Title: Arabidopsis thaliana ATP-dependent zinc metalloprotease FTSH 12, chloroplastic (FTSH12) [Q9SAJ3]

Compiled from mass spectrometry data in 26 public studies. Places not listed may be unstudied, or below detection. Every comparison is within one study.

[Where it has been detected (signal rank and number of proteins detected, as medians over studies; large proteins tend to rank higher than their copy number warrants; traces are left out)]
  shoot | #2100 of 5200 (4 studies, 1200 to 4200)
  seedling | #2200 of 4300 (11 studies, middle half 2000 to 2400)
  whole plant | #2600 of 4800 (4 studies, 2000 to 3900)
  root | #3100 of 6600 (5 studies, 2500 to 5000)
  seed | #3800 of 7800 (1 study)

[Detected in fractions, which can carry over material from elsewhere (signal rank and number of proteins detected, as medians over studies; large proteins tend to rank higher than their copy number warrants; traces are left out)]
  inflorescence, nuclei-enriched extract | #770 of 3200 (1 study)

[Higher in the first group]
  pNHP1 line vs wild type, in leaves of 28-day-old Arabidopsis thaliana plants: 5.8x (n=3)
  pNHP2 line vs wild type, in leaves of 28-day-old Arabidopsis thaliana plants: 3.2x (n=3)
  24 h white light vs 0 h (etiolated), in whole seedlings of Arabidopsis thaliana Col-0 grown 3 days in the dark: 1.9x (n=3)
  48 h white light vs 0 h (etiolated), in whole seedlings of Arabidopsis thaliana Col-0 grown 3 days in the dark: 2.3x (n=3)
  72 h white light vs 0 h (etiolated), in whole seedlings of Arabidopsis thaliana Col-0 grown 3 days in the dark: 2.2x (n=3)
  96 h white light vs 0 h (etiolated), in whole seedlings of Arabidopsis thaliana Col-0 grown 3 days in the dark: 1.9x (n=3)

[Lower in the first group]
  150 mM NaCl for 2 days vs untreated, in Col-0, in seedlings of Arabidopsis thaliana Col-0: 1.8x (n=3)
  nitrogen starvation vs control with nitrogen, in Arabidopsis thaliana Col-0 plants: 6.5x (n=4)
  carbon starvation vs control with carbon, in atg7 knockout, in Arabidopsis thaliana plants: 3.2x (n=4)
  nitrogen starvation vs control with nitrogen, in atg7 knockout, in Arabidopsis thaliana plants: 5.4x (n=4)

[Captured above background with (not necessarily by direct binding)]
  FtsH12-c-myc anti-Myc pull-down vs wild-type chloroplasts with anti-Myc, in anti-c-myc pull-downs from chloroplasts of Arabidopsis thaliana leaves: quantified only in FtsH12-Myc anti-Myc (n=2)
  FtsH12-c-myc anti-Myc pull-down vs anti-His control antibody pull-down, in anti-c-myc pull-downs from chloroplasts of Arabidopsis thaliana leaves: quantified only in FtsH12-Myc anti-Myc (n=2)
  YFP-RH3 pull-down vs untransformed control, Pst DC3000 (HopZ1a) inoculated, in anti-GFP pull-downs from leaves of adult Arabidopsis thaliana plants inoculated with Pseudomonas syringae pv. tomato DC3000 (HopZ1a): 3x (n=3)
  TurboID-YFP-LTI6b pull-down vs untagged rhm1-1 background, in streptavidin pull-downs from biotin-treated rhm1-1 mutant seedlings expressing TurboID-YFP-LTI6b vs streptavidin pull-downs from biotin-treated rhm1-1 mutant seedlings without TurboID construct: 5x (n=3)